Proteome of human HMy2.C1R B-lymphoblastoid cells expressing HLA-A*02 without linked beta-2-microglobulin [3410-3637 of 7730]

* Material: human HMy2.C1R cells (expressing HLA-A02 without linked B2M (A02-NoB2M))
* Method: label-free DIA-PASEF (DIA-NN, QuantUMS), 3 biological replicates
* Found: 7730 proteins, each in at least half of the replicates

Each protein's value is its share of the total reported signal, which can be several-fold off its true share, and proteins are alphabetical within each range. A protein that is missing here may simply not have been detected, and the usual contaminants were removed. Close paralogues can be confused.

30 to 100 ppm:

| gene | accession | protein name |
| --- | --- | --- |
| AAMDC | Q9H7C9 | Mth938 domain-containing protein |
| AAR2 | Q9Y312 | Protein AAR2 homolog |
| ABCB10 | Q9NRK6 | ATP-binding cassette sub-family B member 10, mitochondrial |
| ABHD10 | Q9NUJ1 | Palmitoyl-protein thioesterase ABHD10, mitochondrial |
| ACADSB | P45954 | Short/branched chain specific acyl-CoA dehydrogenase, mitochondrial |
| ACAP1 | Q15027 | Arf-GAP with coiled-coil, ANK repeat and PH domain-containing protein 1 |
| ACTR6 | Q9GZN1 | Actin-related protein 6 |
| AGO2 | Q9UKV8 | Protein argonaute-2 |
| AKAP8 | O43823 | A-kinase anchor protein 8 |
| ANAPC5 | Q9UJX4 | Anaphase-promoting complex subunit 5 |
| ANKZF1 | Q9H8Y5 | tRNA endonuclease ANKZF1 |
| APOBEC3B | Q9UH17 | DNA dC->dU-editing enzyme APOBEC-3B |
| ARAF | P10398 | Serine/threonine-protein kinase A-Raf |
| ARHGAP18 | Q8N392 | Rho GTPase-activating protein 18 |
| ARHGEF12 | Q9NZN5 | Rho guanine nucleotide exchange factor 12 |
| ARL6IP4 | Q66PJ3 | ADP-ribosylation factor-like protein 6-interacting protein 4 |
| ASCC2 | Q9H1I8 | Activating signal cointegrator 1 complex subunit 2 |
| ASH2L | Q9UBL3 | Set1/Ash2 histone methyltransferase complex subunit ASH2 |
| ASPSCR1 | Q9BZE9 | Tether containing UBX domain for GLUT4 |
| ATF7 | P17544 | Cyclic AMP-dependent transcription factor ATF-7 |
| ATP2B1 | P20020 | Plasma membrane calcium-transporting ATPase 1 |
| ATP2C1 | P98194 | Calcium-transporting ATPase type 2C member 1 |
| ATPAF1 | Q5TC12 | ATP synthase mitochondrial F1 complex assembly factor 1 |
| ATXN3 | P54252 | Ataxin-3 |
| AUP1 | Q9Y679 | Lipid droplet-regulating VLDL assembly factor AUP1 |
| BLOC1S5 | Q8TDH9 | Biogenesis of lysosome-related organelles complex 1 subunit 5 |
| CBR4 | Q8N4T8 | 3-oxoacyl-[acyl-carrier-protein] reductase |
| CCDC28A | Q8IWP9 | Coiled-coil domain-containing protein 28A |
| CCNB1 | P14635 | G2/mitotic-specific cyclin-B1 |
| CDIPT | O14735 | CDP-diacylglycerol--inositol 3-phosphatidyltransferase |
| CDKN2AIPNL | Q96HQ2 | CDKN2AIP N-terminal-like protein |
| CDKN2C | P42773 | Cyclin-dependent kinase 4 inhibitor C |
| CEBPB | P17676 | CCAAT/enhancer-binding protein beta |
| CHCHD6 | Q9BRQ6 | MICOS complex subunit MIC25 |
| CHEK1 | O14757 | Serine/threonine-protein kinase Chk1 |
| CHEK2 | O96017 | Serine/threonine-protein kinase Chk2 |
| CHTF18 | Q8WVB6 | Chromosome transmission fidelity protein 18 homolog |
| CIT | O14578 | Citron Rho-interacting kinase |
| CKAP2L | Q8IYA6 | Cytoskeleton-associated protein 2-like |
| CNOT10 | Q9H9A5 | CCR4-NOT transcription complex subunit 10 |
| COG3 | Q96JB2 | Conserved oligomeric Golgi complex subunit 3 |
| COMMD6 | Q7Z4G1 | COMM domain-containing protein 6 |
| CRYZL1 | O95825 | Quinone oxidoreductase-like protein 1 |
| CTR9 | Q6PD62 | RNA polymerase-associated protein CTR9 homolog |
| DCAKD | Q8WVC6 | Dephospho-CoA kinase domain-containing protein |
| DHX30 | Q7L2E3 | ATP-dependent RNA helicase DHX30 |
| DIAPH2 | O60879 | Protein diaphanous homolog 2 |
| DIPK2A | Q8NDZ4 | Divergent protein kinase domain 2A |
| DLGAP4 | Q9Y2H0 | Disks large-associated protein 4 |
| DNAAF10 | Q96MX6 | Dynein axonemal assembly factor 10 |
| DOCK8 | Q8NF50 | Dedicator of cytokinesis protein 8 |
| ECE1 | P42892 | Endothelin-converting enzyme 1 |
| EIF4E2 | O60573 | Eukaryotic translation initiation factor 4E type 2 |
| EIF4G3 | O43432 | Eukaryotic translation initiation factor 4 gamma 3 |
| ELOA | Q14241 | Elongin-A |
| EMB | Q6PCB8 | Embigin |
| EMC8 | O43402 | ER membrane protein complex subunit 8 |
| ENOSF1 | Q7L5Y1 | Mitochondrial enolase superfamily member 1 |
| ENPP4 | Q9Y6X5 | Bis(5'-adenosyl)-triphosphatase ENPP4 |
| ERBIN | Q96RT1 | Erbin |
| ERCC1 | P07992 | DNA excision repair protein ERCC-1 |
| ERCC6 | Q03468 | DNA excision repair protein ERCC-6 |
| EXOSC5 | Q9NQT4 | Exosome complex component RRP46 |
| FASTKD5 | Q7L8L6 | FAST kinase domain-containing protein 5, mitochondrial |
| FDXR | P22570 | NADPH:adrenodoxin oxidoreductase, mitochondrial |
| FLI1 | Q01543 | Friend leukemia integration 1 transcription factor |
| FUNDC2 | Q9BWH2 | FUN14 domain-containing protein 2 |
| FYN | P06241 | Tyrosine-protein kinase Fyn |
| GALK2 | Q01415 | N-acetylgalactosamine kinase |
| GBP4 | Q96PP9 | Guanylate-binding protein 4 |
| GCFC2 | P16383 | Intron Large complex component GCFC2 |
| GCHFR | P30047 | GTP cyclohydrolase 1 feedback regulatory protein |
| GGA1 | Q9UJY5 | ADP-ribosylation factor-binding protein GGA1 |
| GLTP | Q9NZD2 | Glycolipid transfer protein |
| GNB1L | Q9BYB4 | Guanine nucleotide-binding protein subunit beta-like protein 1 |
| GNL2 | Q13823 | Nucleolar GTP-binding protein 2 |
| GPALPP1 | Q8IXQ4 | GPALPP motifs-containing protein 1 |
| GPD1L | Q8N335 | Glycerol-3-phosphate dehydrogenase 1-like protein |
| GPD2 | P43304 | Glycerol-3-phosphate dehydrogenase, mitochondrial |
| GPN1 | Q9HCN4 | GPN-loop GTPase 1 |
| GPR107 | Q5VW38 | Protein GPR107 |
| H6PD | O95479 | GDH/6PGL endoplasmic bifunctional protein |
| HARS2 | P49590 | Histidine--tRNA ligase, mitochondrial |
| HAX1 | O00165 | HCLS1-associated protein X-1 |
| HCK | P08631 | Tyrosine-protein kinase HCK |
| HEATR5B | Q9P2D3 | HEAT repeat-containing protein 5B |
| HPDL | Q96IR7 | 4-hydroxyphenylpyruvate dioxygenase-like protein |
| HSD17B11 | Q8NBQ5 | Estradiol 17-beta-dehydrogenase 11 |
| IKZF1 | Q13422 | DNA-binding protein Ikaros |
| INTS14 | Q96SY0 | Integrator complex subunit 14 |
| IPO11 | Q9UI26 | Importin-11 |
| IREB2 | P48200 | Iron-responsive element-binding protein 2 |
| IRF2BP1 | Q8IU81 | Interferon regulatory factor 2-binding protein 1 |
| ITCH | Q96J02 | E3 ubiquitin-protein ligase Itchy homolog |
| ITGB1 | P05556 | Integrin beta-1 |
| ITPR2 | Q14571 | Inositol 1,4,5-trisphosphate-gated calcium channel ITPR2 |
| KIAA2013 | Q8IYS2 | Uncharacterized protein KIAA2013 |
| KIF23 | Q02241 | Kinesin-like protein KIF23 |
| KIF3A | Q9Y496 | Kinesin-like protein KIF3A |
| KIF4A | O95239 | Chromosome-associated kinesin KIF4A |
| KTI12 | Q96EK9 | Protein KTI12 homolog |
| LCLAT1 | Q6UWP7 | Lysocardiolipin acyltransferase 1 |
| LIMA1 | Q9UHB6 | LIM domain and actin-binding protein 1 |
| LMAN2L | Q9H0V9 | VIP36-like protein |
| LPCAT4 | Q643R3 | Lysophospholipid acyltransferase LPCAT4 |
| LRRC25 | Q8N386 | Leucine-rich repeat-containing protein 25 |
| LRRC58 | Q96CX6 | Leucine-rich repeat-containing protein 58 |
| LSG1 | Q9H089 | Large subunit GTPase 1 homolog |
| LYSMD2 | Q8IV50 | LysM and putative peptidoglycan-binding domain-containing protein 2 |
| MAN1B1 | Q9UKM7 | Endoplasmic reticulum mannosyl-oligosaccharide 1,2-alpha-mannosidase |
| MAP3K7 | O43318 | Mitogen-activated protein kinase kinase kinase 7 |
| MAPK8IP3 | Q9UPT6 | C-Jun-amino-terminal kinase-interacting protein 3 |
| MARS2 | Q96GW9 | Methionine--tRNA ligase, mitochondrial |
| MBD3 | O95983 | Methyl-CpG-binding domain protein 3 |
| MEAK7 | Q6P9B6 | MTOR-associated protein MEAK7 |
| MECR | Q9BV79 | Enoyl-[acyl-carrier-protein] reductase, mitochondrial |
| METTL16 | Q86W50 | RNA N(6)-adenosine-methyltransferase METTL16 |
| MIA2 | Q96PC5 | Melanoma inhibitory activity protein 2 |
| MIF4GD | A9UHW6 | MIF4G domain-containing protein |
| MKRN2 | Q9H000 | E3 ubiquitin-protein ligase makorin-2 |
| MLF2 | Q15773 | Myeloid leukemia factor 2 |
| MRM1 | Q6IN84 | rRNA methyltransferase 1, mitochondrial |
| MRPL18 | Q9H0U6 | Large ribosomal subunit protein uL18m |
| MRPL23 | Q16540 | Large ribosomal subunit protein uL23m |
| MT-ND5 | P03915 | NADH-ubiquinone oxidoreductase chain 5 |
| MTFP1 | Q9UDX5 | Mitochondrial fission process protein 1 |
| MTMR9 | Q96QG7 | Myotubularin-related protein 9 |
| MTRR | Q9UBK8 | Methionine synthase reductase |
| MYO1C | O00159 | Unconventional myosin-Ic |
| NAA20 | P61599 | N-alpha-acetyltransferase 20 |
| NAAA | Q02083 | N-acylethanolamine-hydrolyzing acid amidase |
| NADK | O95544 | NAD kinase |
| NDUFA11 | Q86Y39 | NADH dehydrogenase [ubiquinone] 1 alpha subcomplex subunit 11 |
| NEDD4 | P46934 | E3 ubiquitin-protein ligase NEDD4 |
| NEDD4L | Q96PU5 | E3 ubiquitin-protein ligase NEDD4-like |
| NELFE | P18615 | Negative elongation factor E |
| NIPBL | Q6KC79 | Nipped-B-like protein |
| NME3 | Q13232 | Nucleoside diphosphate kinase 3 |
| NOL8 | Q76FK4 | Nucleolar protein 8 |
| NSMCE4A | Q9NXX6 | Non-structural maintenance of chromosomes element 4 homolog A |
| NUDT19 | A8MXV4 | Acyl-coenzyme A diphosphatase NUDT19 |
| NUP188 | Q5SRE5 | Nucleoporin NUP188 |
| ORC2 | Q13416 | Origin recognition complex subunit 2 |
| PARP15 | Q460N3 | Protein mono-ADP-ribosyltransferase PARP15 |
| PATL1 | Q86TB9 | Protein PAT1 homolog 1 |
| PAX5 | Q02548 | Paired box protein Pax-5 |
| PI4KB | Q9UBF8 | Phosphatidylinositol 4-kinase beta |
| PLEKHO2 | Q8TD55 | Pleckstrin homology domain-containing family O member 2 |
| POU2F2 | P09086 | POU domain, class 2, transcription factor 2 |
| PPIL2 | Q13356 | RING-type E3 ubiquitin-protein ligase PPIL2 |
| PPP1R18 | Q6NYC8 | Phostensin |
| PPP3R1 | P63098 | Calcineurin subunit B type 1 |
| PTK2B | Q14289 | Protein-tyrosine kinase 2-beta |
| PTRH2 | Q9Y3E5 | Peptidyl-tRNA hydrolase 2, mitochondrial |
| PXK | Q7Z7A4 | PX domain-containing protein kinase-like protein |
| QPRT | Q15274 | Nicotinate-nucleotide pyrophosphorylase [carboxylating] |
| RAB11FIP1 | Q6WKZ4 | Rab11 family-interacting protein 1 |
| RAB24 | Q969Q5 | Ras-related protein Rab-24 |
| RAB32 | Q13637 | Ras-related protein Rab-32 |
| RAMAC | Q9BTL3 | RNA guanine-N7 methyltransferase activating subunit |
| RANBP10 | Q6VN20 | Ran-binding protein 10 |
| RAP2C | Q9Y3L5 | Ras-related protein Rap-2c |
| RASSF5 | Q8WWW0 | Ras association domain-containing protein 5 |
| RBM7 | Q9Y580 | RNA-binding protein 7 |
| RBMX2 | Q9Y388 | RNA-binding motif protein, X-linked 2 |
| RCOR1 | Q9UKL0 | REST corepressor 1 |
| REPIN1 | Q9BWE0 | DNA-binding protein REPIN1 |
| RNASET2 | O00584 | Ribonuclease T2 |
| RNF2 | Q99496 | E3 ubiquitin-protein ligase RING2 |
| RPF1 | Q9H9Y2 | Ribosome production factor 1 |
| RPP38 | P78345 | Ribonuclease P protein subunit p38 |
| SCAF11 | Q99590 | Protein SCAF11 |
| SCRIB | Q14160 | Protein scribble homolog |
| SESN2 | P58004 | Sestrin-2 |
| SIRT1 | Q96EB6 | NAD-dependent protein deacetylase sirtuin-1 |
| SKA3 | Q8IX90 | Spindle and kinetochore-associated protein 3 |
| SLAMF1 | Q13291 | Signaling lymphocytic activation molecule |
| SLC35B2 | Q8TB61 | Adenosine 3'-phospho 5'-phosphosulfate transporter 1 |
| SLC37A4 | O43826 | Glucose-6-phosphate exchanger SLC37A4 |
| SMAP1 | Q8IYB5 | Stromal membrane-associated protein 1 |
| SNRNP27 | Q8WVK2 | U4/U6.U5 small nuclear ribonucleoprotein 27 kDa protein |
| SPRYD4 | Q8WW59 | SPRY domain-containing protein 4 |
| SREK1 | Q8WXA9 | Splicing regulatory glutamine/lysine-rich protein 1 |
| STK24 | Q9Y6E0 | Serine/threonine-protein kinase 24 |
| STX16 | O14662 | Syntaxin-16 |
| SUN1 | O94901 | SUN domain-containing protein 1 |
| SUN2 | Q9UH99 | SUN domain-containing protein 2 |
| SYNE2 | Q8WXH0 | Nesprin-2 |
| TAF6 | P49848 | Transcription initiation factor TFIID subunit 6 |
| TAF9 | Q16594 | Transcription initiation factor TFIID subunit 9 |
| TBC1D10A | Q9BXI6 | TBC1 domain family member 10A |
| THADA | Q6YHU6 | tRNA (32-2'-O)-methyltransferase regulator THADA |
| THAP11 | Q96EK4 | THAP domain-containing protein 11 |
| TIMM10 | P62072 | Mitochondrial import inner membrane translocase subunit Tim10 |
| TIMM23 | O14925 | Mitochondrial import inner membrane translocase subunit Tim23 |
| TLK1 | Q9UKI8 | Serine/threonine-protein kinase tousled-like 1 |
| TM7SF2 | O76062 | Delta(14)-sterol reductase TM7SF2 |
| TM9SF2 | Q99805 | Transmembrane 9 superfamily member 2 |
| TMEM68 | Q96MH6 | DGAT1/2-independent enzyme synthesizing storage lipids |
| TNFAIP3 | P21580 | Tumor necrosis factor alpha-induced protein 3 |
| TNIP1 | Q15025 | TNFAIP3-interacting protein 1 |
| TP53RK | Q96S44 | EKC/KEOPS complex subunit TP53RK |
| TRAPPC11 | Q7Z392 | Trafficking protein particle complex subunit 11 |
| TRAPPC2L | Q9UL33 | Trafficking protein particle complex subunit 2-like protein |
| TREX1 | Q9NSU2 | Three-prime repair exonuclease 1 |
| TRIM21 | P19474 | E3 ubiquitin-protein ligase TRIM21 |
| TRIM33 | Q9UPN9 | E3 ubiquitin-protein ligase TRIM33 |
| TRIP10 | Q15642 | Cdc42-interacting protein 4 |
| TSEN15 | Q8WW01 | tRNA-splicing endonuclease subunit Sen15 |
| TTI1 | O43156 | TELO2-interacting protein 1 homolog |
| UAP1L1 | Q3KQV9 | UDP-N-acetylhexosamine pyrophosphorylase-like protein 1 |
| UBP1 | Q9NZI7 | Upstream-binding protein 1 |
| UNC93B1 | Q9H1C4 | Protein unc-93 homolog B1 |
| URI1 | O94763 | Unconventional prefoldin RPB5 interactor 1 |
| VAV2 | P52735 | Guanine nucleotide exchange factor VAV2 |
| VPS11 | Q9H270 | Vacuolar protein sorting-associated protein 11 homolog |
| VPS50 | Q96JG6 | Syndetin |
| WAC | Q9BTA9 | WW domain-containing adapter protein with coiled-coil |
| WDR24 | Q96S15 | GATOR2 complex protein WDR24 |
| WDR33 | Q9C0J8 | pre-mRNA 3' end processing protein WDR33 |
| WDR55 | Q9H6Y2 | WD repeat-containing protein 55 |
| WWC3 | Q9ULE0 | Protein WWC3 |
| XPNPEP3 | Q9NQH7 | Xaa-Pro aminopeptidase 3 |
| YME1L1 | Q96TA2 | ATP-dependent zinc metalloprotease YME1L1 |
| ZCRB1 | Q8TBF4 | Zinc finger CCHC-type and RNA-binding motif-containing protein 1 |
| ZNF512 | Q96ME7 | Zinc finger protein 512 |
| ZNG1B | Q8IUF1 | Zinc-regulated GTPase metalloprotein activator 1B |
| ZNHIT2 | Q9UHR6 | Zinc finger HIT domain-containing protein 2 |